# Homo sapiens Ras-specific guanine nucleotide-releasing factor RalGPS1 (RALGPS1)

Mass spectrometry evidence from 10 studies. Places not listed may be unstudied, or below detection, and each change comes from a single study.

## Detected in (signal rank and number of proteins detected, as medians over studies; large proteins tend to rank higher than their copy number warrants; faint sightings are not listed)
• MCF7 and T47D cells — rank 3000 of 7400 (1 study)
• OECM-1 cells — rank 4600 of 6700 (1 study)
• prefrontal cortex — rank 5600 of 8500 (1 study)

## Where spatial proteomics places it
• cytosol — iNeurons

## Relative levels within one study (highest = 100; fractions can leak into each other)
• Jurkat cells 100, COG-LL-317 cells 91, MHH-CALL-3 cells 63, A3 cells 62, down to DND-41 cells 15

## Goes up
• cortical organoids (IDMA medium) vs undifferentiated iPSCs [10-week cortical organoids differentiated from human induced pluripotent stem cells vs human induced pluripotent stem cells (UCLiOO017-A-1 line)]: quantified only in IDMA organoid (n=3)
• day 60 vs day 40 [intact dorsal forebrain-enriched telencephalic organoids grown from human H9 embryonic stem cells]: 1.7× (n=3)
• day 90 vs day 60 [intact dorsal forebrain-enriched telencephalic organoids grown from human H9 embryonic stem cells]: 1.6× (n=3)

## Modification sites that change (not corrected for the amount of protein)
• S292 phosphorylation (Q5JS13): MRTX1257 (24 h) vs DMSO [human NCI-H358 lung cancer cells]: 1.6× higher (n=4)
• S292 phosphorylation (Q5JS13): MRTX1257 (72 h) vs DMSO [human NCI-H358 lung cancer cells]: 1.7× higher (n=4)
• S292 phosphorylation (Q5JS13): 10% serum (10 min) vs untreated [human HaCaT cells]: 87× lower (n=4)
• T360 phosphorylation (Q5JS13): 30 min anti-IgM stimulation vs unstimulated, both with DMSO solvent [human BL-2 Burkitt lymphoma cells]: 1.5× higher (n=2)